## Proteasome 20S subunit alpha 6 (PSMA6), Equus caballus

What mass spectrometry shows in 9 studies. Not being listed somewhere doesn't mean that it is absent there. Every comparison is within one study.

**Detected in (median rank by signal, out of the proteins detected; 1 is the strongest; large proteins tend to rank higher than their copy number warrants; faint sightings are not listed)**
  right atrium: #550 of 3900 (2 studies, 510 to 590)
  right ventricle: #610 of 4600 (1 study)
  left ventricle: #590 of 3600 (2 studies, 540 to 630)
  left atrium: #550 of 3100 (3 studies, 520 to 820)
  articular cartilage: #560 of 3000 (1 study)
  superficial digital flexor tendon: #800 of 4600 (1 study)
  common digital extensor tendon: #800 of 3800 (1 study)
  yolk sac fluid: #340 of 660 (1 study)
  myofibroblasts: #770 of 3200 (1 study)
  dental pulp: #430 of 880 (1 study)
  deep digital flexor tendon: #910 of 3900 (1 study)
  endometrium: #1300 of 2000 (1 study)